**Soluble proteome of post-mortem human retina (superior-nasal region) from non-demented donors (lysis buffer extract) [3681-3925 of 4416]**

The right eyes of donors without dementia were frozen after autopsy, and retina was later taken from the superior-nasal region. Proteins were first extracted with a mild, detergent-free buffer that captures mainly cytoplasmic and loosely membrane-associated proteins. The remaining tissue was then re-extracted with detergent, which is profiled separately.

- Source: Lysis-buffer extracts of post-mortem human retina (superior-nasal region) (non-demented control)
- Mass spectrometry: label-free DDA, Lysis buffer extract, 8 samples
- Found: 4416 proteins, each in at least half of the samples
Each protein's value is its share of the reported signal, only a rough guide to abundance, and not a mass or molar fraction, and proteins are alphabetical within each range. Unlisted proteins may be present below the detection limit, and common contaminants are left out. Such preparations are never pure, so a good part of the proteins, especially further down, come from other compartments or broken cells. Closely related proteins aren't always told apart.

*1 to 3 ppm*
ATP-binding cassette sub-family F member 1 (ABCF1): known location: cytoplasm and nucleus; Long-chain-fatty-acid--CoA ligase 4 (ACSL4): known location: mitochondrion and peroxisome; Disintegrin and metalloproteinase domain-containing protein 17 (ADAM17): known location: cell membrane; Adhesion G protein-coupled receptor L1 (ADGRL1): known location: cell membrane and cell projection; Alcohol dehydrogenase 1C (ADH1C): known location: cytoplasm; Protein argonaute-3 (AGO3): known location: cytoplasm and p-body; Activator of 90 kDa heat shock protein ATPase homolog 1 (AHSA1): known location: cytoplasm and cytosol; Aminoacyl tRNA synthase complex-interacting multifunctional protein 2 (AIMP2): known location: cytoplasm and cytosol; Delta-1-pyrroline-5-carboxylate synthase (ALDH18A1): known location: mitochondrion; RNA demethylase ALKBH5 (ALKBH5): known location: nucleus; Aminopeptidase N (ANPEP): known location: cell membrane; AP-3 complex subunit mu-2 (AP3M2): known location: Golgi and cytoplasmic vesicle membrane; Adenomatous polyposis coli protein 2 (APC2): known location: cytoplasm and cytoskeleton; ADP-ribosylation factor GTPase-activating protein 2 (ARFGAP2): known location: cytoplasm and Golgi; Rho GTPase-activating protein 12 (ARHGAP12); Rho guanine nucleotide exchange factor 7 (ARHGEF7): known location: cell junction and focal adhesion; ADP-ribosylation factor-like protein 1 (ARL1): known location: Golgi and membrane; ASNSD1 upstream open reading frame protein (ASDURF): known location: cytoplasm; ATPase family AAA domain-containing protein 3B (ATAD3B): known location: mitochondrion; Ubiquitin-like modifier-activating enzyme ATG7 (ATG7): known location: cytoplasm and preautophagosomal structure; BRISC and BRCA1-A complex member 1 (BABAM1): known location: cytoplasm and nucleus; Beta,beta-carotene 15,15'-dioxygenase (BCO1): known location: cytoplasm and cytosol; BH3-interacting domain death agonist (BID): known location: cytoplasm and mitochondrion; Biogenesis of lysosome-related organelles complex 1 subunit 2 (BLOC1S2): known location: cytoplasm and cytoskeleton; Serine hydrolase BPHL (BPHL): known location: mitochondrion; Breast cancer type 1 susceptibility protein (BRCA1): known location: nucleus and chromosome; Uncharacterized protein C9orf40 (C9orf40).
Calcium/calmodulin-dependent protein kinase type II subunit gamma (CAMK2G): known location: sarcoplasmic reticulum membrane; Cocaine- and amphetamine-regulated transcript protein (CARTPT): known location: secreted; Caveolae-associated protein 3 (CAVIN3): known location: cytoplasm and membrane; 3-oxoacyl-[acyl-carrier-protein] reductase (CBR4): known location: mitochondrion; Coiled-coil domain-containing protein 177 (CCDC177); T-complex protein 1 subunit zeta-2 (CCT6B): known location: cytoplasm; CD276 antigen (CD276): known location: membrane; HLA class II histocompatibility antigen gamma chain (CD74): known location: cell membrane and endoplasmic reticulum; Cyclin-dependent kinase-like 5 (CDKL5): known location: nucleus and cytoplasm; Ceramide synthase 4 (CERS4): known location: endoplasmic reticulum; Cingulin (CGN): known location: cell junction and tight junction; C-type lectin domain family 2 member L (CLEC2L): known location: membrane; CKLF-like MARVEL transmembrane domain-containing protein 4 (CMTM4): known location: membrane; CKLF-like MARVEL transmembrane domain-containing protein 5 (CMTM5): known location: membrane; Collagen alpha-4(IV) chain (COL4A4): known location: secreted and extracellular space; Collagen alpha-1(VI) chain (COL6A1): known location: secreted and extracellular space; COMM domain-containing protein 8 (COMMD8): known location: cytoplasm and nucleus; Ubiquinone biosynthesis protein COQ9, mitochondrial (COQ9): known location: mitochondrion; Cytochrome c oxidase subunit 7A1, mitochondrial (COX7A1): known location: mitochondrion; Copine-1 (CPNE1): known location: nucleus and cytoplasm; Cellular retinoic acid-binding protein 2 (CRABP2): known location: cytoplasm and endoplasmic reticulum; Capping protein-inhibiting regulator of actin dynamics (CRACD): known location: cytoplasm and cytosol; Protein crumbs homolog 1 (CRB1): known location: apical cell membrane and secreted; Protein crumbs homolog 2 (CRB2): known location: apical cell membrane and cytoplasm; Casein kinase I isoform epsilon (CSNK1E): known location: cytoplasm and nucleus; Cleavage stimulation factor subunit 1 (CSTF1): known location: nucleus; Decorin (DCN): known location: secreted and extracellular space.
ATP-dependent RNA helicase DDX42 (DDX42): known location: cytoplasm and nucleus; Dehydrogenase/reductase SDR family member 1 (DHRS1): known location: endoplasmic reticulum; Dehydrogenase/reductase SDR family member 13 (DHRS13): known location: secreted; Short-chain dehydrogenase/reductase 3 (DHRS3): known location: membrane; Dehydrogenase/reductase SDR family member 4 (DHRS4): known location: peroxisome and nucleus; Disco-interacting protein 2 homolog A (DIP2A): known location: cell membrane and mitochondrion; DnaJ homolog subfamily A member 4 (DNAJA4): known location: membrane; DnaJ homolog subfamily C member 7 (DNAJC7): known location: cytoplasm and nucleus; Endothelin-converting enzyme 1 (ECE1): known location: cell membrane; Enoyl-CoA delta isomerase 2 (ECI2): known location: mitochondrion and peroxisome; Extracellular matrix protein 1 (ECM1): known location: secreted and extracellular space; Pikachurin (EGFLAM): known location: secreted and extracellular space; Probable RNA-binding protein EIF1AD (EIF1AD): known location: nucleus; Eukaryotic translation initiation factor 3 subunit H (EIF3H): known location: cytoplasm; Eukaryotic translation initiation factor 3 subunit K (EIF3K): known location: nucleus and cytoplasm; Eukaryotic translation initiation factor 5B (EIF5B): known location: cytoplasm; Mitochondrial enolase superfamily member 1 (ENOSF1): known location: mitochondrion; Protein 4.2 (EPB42): known location: cell membrane and cytoplasm; ERI1 exoribonuclease 3 (ERI3); Persulfide dioxygenase ETHE1, mitochondrial (ETHE1): known location: cytoplasm and nucleus; Fatty acid-binding protein, liver (FABP1): known location: cytoplasm; Protein lifeguard 2 (FAIM2): known location: cell membrane and membrane raft; Actin-associated protein FAM107A (FAM107A): known location: nucleus and cytoplasm; Protein FAM241B (FAM241B): known location: membrane; Protein FAM8A1 (FAM8A1): known location: membrane; Fructose-1,6-bisphosphatase isozyme 2 (FBP2): known location: cell junction and cytoplasm; F-box only protein 17 (FBXO17).
F-box only protein 44 (FBXO44); Fibroblast growth factor 2 (FGF2): known location: secreted and nucleus; Formin-binding protein 1-like (FNBP1L): known location: cytoplasm and cytoskeleton; Protein farnesyltransferase subunit beta (FNTB); Frizzled-5 (FZD5): known location: cell membrane and Golgi; Guanidinoacetate N-methyltransferase (GAMT); Elongation factor G, mitochondrial (GFM1): known location: mitochondrion; Glucose-induced degradation protein 8 homolog (GID8): known location: cytoplasm and nucleus; Golgin subfamily A member 2 (GOLGA2): known location: Golgi and endoplasmic reticulum; G-protein coupled receptor family C group 5 member B (GPRC5B): known location: cell membrane and cytoplasmic vesicle membrane; Glutamate receptor 1 (GRIA1): known location: cell membrane and endoplasmic reticulum; Glutamate receptor ionotropic, NMDA 2B (GRIN2B): known location: cell membrane and postsynaptic cell membrane; Glycogen synthase kinase-3 alpha (GSK3A); Glycogen synthase kinase-3 beta (GSK3B): known location: cytoplasm and nucleus; Hemoglobin subunit epsilon (HBE1); Vigilin (HDLBP): known location: cytoplasm and nucleus; HLA class I histocompatibility antigen, C alpha chain (HLA-C): known location: cell membrane and endoplasmic reticulum; HLA class II histocompatibility antigen, DRB1 beta chain (HLA-DRB1): known location: cell membrane and endoplasmic reticulum; Signal peptide peptidase (HM13): known location: endoplasmic reticulum and membrane; Protein Hook homolog 3 (HOOK3): known location: cytoplasm and cytoskeleton; Islet cell autoantigen 1 (ICA1): known location: cytoplasm and cytosol; Interferon-induced transmembrane protein 1 (IFITM1): known location: cell membrane and lysosome; Immunoglobulin-binding protein 1 (IGBP1): known location: cytoplasm; Insulin-like growth factor-binding protein 5 (IGFBP5): known location: secreted and cytoplasm; Immunoglobulin lambda variable 1-47 (IGLV1-47): known location: secreted and cell membrane; Pre-mRNA-splicing factor ISY1 homolog (ISY1): known location: nucleus; Junctional adhesion molecule B (JAM2): known location: cell membrane and cell junction.
ATP-sensitive inward rectifier potassium channel 14 (KCNJ14): known location: membrane; Mast/stem cell growth factor receptor Kit (KIT): known location: cell membrane and cytoplasm; Importin subunit alpha-3 (KPNA4): known location: cytoplasm and nucleus; Leucine--tRNA ligase, mitochondrial (LARS2): known location: mitochondrion; LBH domain-containing protein 2 (LBHD2); Lipid droplet-associated hydrolase (LDAH): known location: lipid droplet and endoplasmic reticulum; Lens epithelial cell protein LEP503 (LENEP); Lysophosphatidylcholine acyltransferase 2 (LPCAT2): known location: endoplasmic reticulum and Golgi; Lecithin retinol acyltransferase (LRAT): known location: endoplasmic reticulum and rough endoplasmic reticulum; Leucine-rich repeat-containing protein 20 (LRRC20); Leucine zipper protein 1 (LUZP1): known location: cytoplasm and cytoskeleton; LYR motif-containing protein 9 (LYRM9); Alpha-mannosidase 2x (MAN2A2): known location: Golgi; Dual specificity mitogen-activated protein kinase kinase 2 (MAP2K2): known location: cytoplasm and membrane; Mitogen-activated protein kinase 9 (MAPK9): known location: cytoplasm and nucleus; E3 ubiquitin-protein ligase MARCHF5 (MARCHF5): known location: mitochondrion and endoplasmic reticulum; Serine/threonine-protein kinase MARK2 (MARK2): known location: cell membrane and cytoplasm; Myelin protein zero-like protein 1 (MPZL1): known location: membrane; Large ribosomal subunit protein bL28m (MRPL28): known location: mitochondrion; Myocardin-related transcription factor B (MRTFB): known location: nucleus; Methionine-R-sulfoxide reductase B3 (MSRB3): known location: endoplasmic reticulum and mitochondrion; Protein MTSS 1 (MTSS1): known location: cytoplasm and cytoskeleton; Microtubule-associated tumor suppressor candidate 2 (MTUS2): known location: cytoplasm and cytoskeleton; Musculoskeletal embryonic nuclear protein 1 (MUSTN1): known location: nucleus and cytoplasm; Unconventional myosin-Ib (MYO1B); SH2/SH3 adapter protein NCK1 (NCK1): known location: cytoplasm and endoplasmic reticulum; NADH dehydrogenase [ubiquinone] 1 alpha subcomplex subunit 4-like 2 (NDUFA4L2).
N-terminal EF-hand calcium-binding protein 1 (NECAB1): known location: cytoplasm; Negative elongation factor A (NELFA): known location: nucleus; Ninjurin-1 (NINJ1): known location: cell membrane and synaptic cell membrane; Ninjurin-2 (NINJ2): known location: cell membrane; Nuclear receptor-binding protein (NRBP1): known location: cytoplasm and cell cortex; NMDA receptor synaptonuclear signaling and neuronal migration factor (NSMF): known location: nucleus and cytoplasm; BDNF/NT-3 growth factors receptor (NTRK2): known location: cell membrane and endosome membrane; Cytosolic Fe-S cluster assembly factor NUBP1 (NUBP1): known location: cytoplasm and nucleus; NAD-capped RNA hydrolase NUDT12 (NUDT12): known location: cytoplasm and peroxisome; Nuclear pore complex protein Nup50 (NUP50): known location: nucleus and nuclear pore complex; Nucleoporin p58/p45 (NUP58): known location: nucleus and nuclear pore complex; Opioid growth factor receptor-like protein 1 (OGFRL1); Oxysterol-binding protein 1 (OSBP): known location: cytoplasm and cytosol; Oxysterol-binding protein-related protein 8 (OSBPL8): known location: endoplasmic reticulum and nucleus; Oxysterol-binding protein-related protein 9 (OSBPL9): known location: late endosome membrane and Golgi; OTU domain-containing protein 7B (OTUD7B): known location: cytoplasm and nucleus; Homeobox protein OTX2 (OTX2): known location: nucleus; RNA polymerase II-associated factor 1 homolog (PAF1): known location: nucleus; Presenilin-associated rhomboid-like protein, mitochondrial (PARL): known location: mitochondrion and nucleus; Pyruvate dehydrogenase E1 component subunit alpha, testis-specific form, mitochondrial (PDHA2): known location: mitochondrion; PDZ and LIM domain protein 4 (PDLIM4): known location: cytoplasm and cytoskeleton; Phosphoinositide-3-kinase-interacting protein 1 (PIK3IP1): known location: cell membrane; E3 ubiquitin-protein ligase Praja-2 (PJA2): known location: cytoplasm and cell membrane; 1-phosphatidylinositol 4,5-bisphosphate phosphodiesterase beta-2 (PLCB2); DNA-directed RNA polymerase II subunit RPB4 (POLR2D): known location: nucleus; Phosphopantothenate--cysteine ligase (PPCS); Protein phosphatase 1F (PPM1F).
Protein phosphatase 1G (PPM1G): known location: cytoplasm and membrane; Protein phosphatase 1 regulatory subunit 3F (PPP1R3F): known location: membrane; Serine/threonine-protein phosphatase 6 regulatory subunit 1 (PPP6R1): known location: cytoplasm; Protein prune homolog 2 (PRUNE2): known location: cytoplasm; Receptor-type tyrosine-protein phosphatase delta (PTPRD): known location: membrane; Receptor-type tyrosine-protein phosphatase mu (PTPRM): known location: cell membrane; Receptor-type tyrosine-protein phosphatase S (PTPRS): known location: cell membrane and cell projection; Rab GTPase-activating protein 1 (RABGAP1): known location: cytoplasm and cytosol; Ral GTPase-activating protein subunit alpha-1 (RALGAPA1): known location: cytoplasm and nucleus; Ran GTPase-activating protein 1 (RANGAP1): known location: cytoplasm and nucleus; Rap1 GTPase-activating protein 1 (RAP1GAP): known location: Golgi; Rap guanine nucleotide exchange factor 2 (RAPGEF2): known location: cytoplasm and perinuclear region; CapZ-interacting protein (RCSD1); Protein RER1 (RER1): known location: Golgi; Raftlin-2 (RFTN2): known location: cell membrane; Rho-related GTP-binding protein RhoG (RHOG): known location: cell membrane; E3 ubiquitin-protein ligase RING2 (RNF2): known location: nucleus and cytoplasm; RING finger protein 214 (RNF214); Protein XRP2 (RP2): known location: cell membrane and cell projection; Small COPII coat GTPase SAR1B (SAR1B): known location: endoplasmic reticulum and Golgi; SAM and SH3 domain-containing protein 1 (SASH1): known location: cytoplasm; Stearoyl-CoA desaturase 5 (SCD5): known location: endoplasmic reticulum; Sodium channel protein type 7 subunit alpha (SCN7A): known location: cell membrane; Nucleoporin SEH1 (SEH1L): known location: chromosome and centromere; Selenoprotein F (SELENOF): known location: endoplasmic reticulum; Selenoprotein H (SELENOH); Serine incorporator 1 (SERINC1): known location: endoplasmic reticulum.
N-sulphoglucosamine sulphohydrolase (SGSH): known location: lysosome; Signal-induced proliferation-associated 1-like protein 3 (SIPA1L3): known location: apical cell membrane; Signal-regulatory protein beta-1 (SIRPB1): known location: cell membrane; Solute carrier family 12 member 7 (SLC12A7): known location: cell membrane; Sodium/iodide cotransporter (SLC5A5): known location: cell membrane and cytoplasm; Sodium/hydrogen exchanger 6 (SLC9A6): known location: endosome membrane and recycling endosome membrane; Single-pass membrane and coiled-coil domain-containing protein 3 (SMCO3): known location: membrane; Alpha-1-syntrophin (SNTA1): known location: cell membrane and sarcolemma; Ankyrin repeat domain-containing protein SOWAHC (SOWAHC); SPARC (SPARC): known location: secreted and extracellular space; Spermatogenesis-associated protein 33 (SPATA33): known location: cytoplasm and cytosol; Striated muscle preferentially expressed protein kinase (SPEG): known location: nucleus; Mitochondrial inner membrane m-AAA protease component paraplegin (SPG7): known location: mitochondrion; Spectrin beta chain, non-erythrocytic 4 (SPTBN4): known location: cytoplasm and cytoskeleton; Translocon-associated protein subunit alpha (SSR1): known location: endoplasmic reticulum; Signal transducing adapter molecule 2 (STAM2): known location: cytoplasm and early endosome membrane; Metalloreductase STEAP4 (STEAP4): known location: cell membrane and Golgi; Steryl-sulfatase (STS): known location: cytoplasmic vesicle and secretory vesicle; Surfeit locus protein 4 (SURF4): known location: endoplasmic reticulum and Golgi; Synaptotagmin-2 (SYT2): known location: cytoplasmic vesicle and secretory vesicle; Transport and Golgi organization protein 2 homolog (TANGO2): known location: cytoplasm and mitochondrion; Transcription elongation factor A protein-like 1 (TCEAL1): known location: nucleus; Tectonin beta-propeller repeat-containing protein 1 (TECPR1): known location: cytoplasmic vesicle and autophagosome membrane; Tubulointerstitial nephritis antigen-like (TINAGL1): known location: secreted; Transmembrane emp24 domain-containing protein 1 (TMED1): known location: cell membrane and endoplasmic reticulum; Transmembrane protein 11, mitochondrial (TMEM11): known location: mitochondrion; Novel acetylcholine receptor chaperone (TMEM35A): known location: peroxisome and cytoplasmic vesicle.
DGAT1/2-independent enzyme synthesizing storage lipids (TMEM68): known location: endoplasmic reticulum; Transmembrane and ubiquitin-like domain-containing protein 1 (TMUB1): known location: membrane and postsynaptic cell membrane; Mitochondrial import receptor subunit TOM34 (TOMM34): known location: cytoplasm and mitochondrion; Mitochondrial import receptor subunit TOM40B (TOMM40L): known location: mitochondrion; DNA topoisomerase 1 (TOP1): known location: nucleus and nucleolus; Apoptosis-stimulating of p53 protein 2 (TP53BP2): known location: cytoplasm and perinuclear region; Tryptase alpha/beta-1 (TPSAB1): known location: secreted; Tripartite motif-containing protein 26 (TRIM26): known location: cytoplasm and nucleus; TRIO and F-actin-binding protein (TRIOBP): known location: nucleus and cytoplasm; Thyroid receptor-interacting protein 6 (TRIP6): known location: cytoplasm and cytoskeleton; Tetraspanin-10 (TSPAN10): known location: cell membrane; Tetraspanin-7 (TSPAN7): known location: membrane; Tetratricopeptide repeat protein 9C (TTC9C); Tubulin beta-8 chain (TUBB8): known location: cytoplasm and cytoskeleton; Ubiquitin-conjugating enzyme E2 R2 (UBE2R2); Uridine 5'-monophosphate synthase (UMPS); Ubiquitin carboxyl-terminal hydrolase 39 (USP39): known location: nucleus; Vesicle-associated membrane protein 3 (VAMP3): known location: early endosome membrane and recycling endosome membrane; Vesicle-associated membrane protein 5 (VAMP5): known location: cell membrane and endomembrane system; Intermembrane lipid transfer protein VPS13D (VPS13D); von Willebrand factor A domain-containing protein 5A (VWA5A); pre-mRNA 3' end processing protein WDR33 (WDR33): known location: nucleus; WD repeat, SAM and U-box domain-containing protein 1 (WDSUB1); Wnt inhibitory factor 1 (WIF1): known location: secreted; WW domain-containing oxidoreductase (WWOX): known location: cytoplasm and nucleus; Tyrosine-protein kinase Yes (YES1): known location: cell membrane and cytoplasm; Protein YIF1B (YIF1B): known location: endoplasmic reticulum and Golgi.
E3 ubiquitin-protein ligase ZFP91 (ZFP91): known location: nucleus; DBIRD complex subunit ZNF326 (ZNF326): known location: nucleus.